Title: Phosphorylation after 5 min of N4 peptide-MHC tetramer stimulation versus unstimulated mouse OT-I CD8+ T cells

OT-I is a mouse TCR-transgenic line whose CD8+ T cells respond to the SIINFEKL (N4) peptide presented on MHC class I. Purified cells, briefly expanded with anti-CD3/anti-CD28 and IL-2, were stimulated for 5 minutes with N4-loaded MHC-I tetramers and compared with unstimulated cells. Phosphopeptides were captured on TiO2, and part of them further by anti-phosphotyrosine immunoprecipitation, before label-free LC-MS/MS.

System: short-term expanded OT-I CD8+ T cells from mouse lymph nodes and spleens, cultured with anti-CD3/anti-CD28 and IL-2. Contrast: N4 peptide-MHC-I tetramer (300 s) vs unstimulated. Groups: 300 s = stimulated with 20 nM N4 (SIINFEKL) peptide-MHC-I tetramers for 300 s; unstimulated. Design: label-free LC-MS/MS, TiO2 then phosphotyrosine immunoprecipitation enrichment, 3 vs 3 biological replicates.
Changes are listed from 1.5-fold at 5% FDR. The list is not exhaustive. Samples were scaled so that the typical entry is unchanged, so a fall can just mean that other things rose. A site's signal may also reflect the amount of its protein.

Of 114 phosphorylation sites tested, 7 were higher and 1 lower in “300 s” than in “unstimulated”.

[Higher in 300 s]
gene,site,accession,description,fold,same_direction_in,q
Mapk1,Y185,P63085,Mitogen-activated protein kinase 1,47×,3/3,4e-05
Rasgrp2,S575,Q9QUG9,RAS guanyl-releasing protein 2,9.1×,2/2,0.05
Cd3e,Y170,P22646,T-cell surface glycoprotein CD3 epsilon chain,6.6×,2/2,0.03
Cblb,Y889,Q3TTA7,E3 ubiquitin-protein ligase CBL-B,5.6×,2/2,0.03
Cd3e,Y181,P22646,T-cell surface glycoprotein CD3 epsilon chain,4.3×,3/3,0.007
Cd3d,Y149,P04235,T-cell surface glycoprotein CD3 delta chain,4.1×,3/3,0.03
Mapk14,Y182,P47811,Mitogen-activated protein kinase 14,3.7×,3/3,0.007

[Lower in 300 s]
gene_name,site,protein_id,protein,fold,same_direction_in,q
Eef1d,T147,P57776,Elongation factor 1-delta,4×,3/3,0.03

Both ERK2 (Mapk1 Y185) and p38α (Mapk14 Y182) show higher phosphorylation on their activation-loop tyrosines. The ITAM tyrosines of CD3ε and CD3δ and CBL-B Y889 also remain elevated, which indicates sustained receptor-proximal signalling.